SPP2 Secreted phosphoprotein 24, Sus scrofa [Q711S8]

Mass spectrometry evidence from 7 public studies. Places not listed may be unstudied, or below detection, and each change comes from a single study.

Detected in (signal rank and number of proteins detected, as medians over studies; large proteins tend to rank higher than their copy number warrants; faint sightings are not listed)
  blood plasma [no. 150 of 1000 (1 study)]
  blood serum [no. 160 of 320 (1 study)]
  cerebrospinal fluid [no. 370 of 740 (1 study)]
  liver [no. 1800 of 5600 (1 study)]
  lung lower lobe [no. 1700 of 3200 (1 study)]
  lung upper lobe [no. 2000 of 2900 (1 study)]
  pituitary gland [no. 3400 of 6400 (1 study)]

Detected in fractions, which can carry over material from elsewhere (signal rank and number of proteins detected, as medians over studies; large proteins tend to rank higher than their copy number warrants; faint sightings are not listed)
  blood plasma, depleted of abundant proteins [no. 180 of 1100 (1 study)]

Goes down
  abdominal sepsis with early APRV vs sham laparotomy [blood plasma of female Yorkshire pigs depleted of abundant proteins, 36 h into the experiment]: 3.9-fold (n=4)